## CHLRE_14g617450v5 (Uncharacterized protein), Chlamydomonas reinhardtii

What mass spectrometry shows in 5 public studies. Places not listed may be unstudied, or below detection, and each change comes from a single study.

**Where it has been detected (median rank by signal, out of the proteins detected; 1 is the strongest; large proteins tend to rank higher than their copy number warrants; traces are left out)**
cultured cells; rank 1200 of 2300 (4 studies, 780 to 3200)

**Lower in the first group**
very low CO2 (24 h) vs high CO2, in wild type — Chlamydomonas reinhardtii CC-4349 cells grown photoautotrophically — 1.9x (n=6)

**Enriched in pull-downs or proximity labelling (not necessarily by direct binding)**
uL5c-HA pull-down vs untagged control, both after 15 min at 40 °C — anti-HA pull-downs of plastid ribosomes (uL5c-HA) from Chlamydomonas reinhardtii CC-1690 cells vs anti-HA pull-downs from Chlamydomonas reinhardtii CC-1690 cells without HA-tagged protein — 11x (n=3)
uL5c-HA pull-down vs untagged control, both after 180 min at 40 °C — anti-HA pull-downs of plastid ribosomes (uL5c-HA) from Chlamydomonas reinhardtii CC-1690 cells vs anti-HA pull-downs from Chlamydomonas reinhardtii CC-1690 cells without HA-tagged protein — 31x (n=3)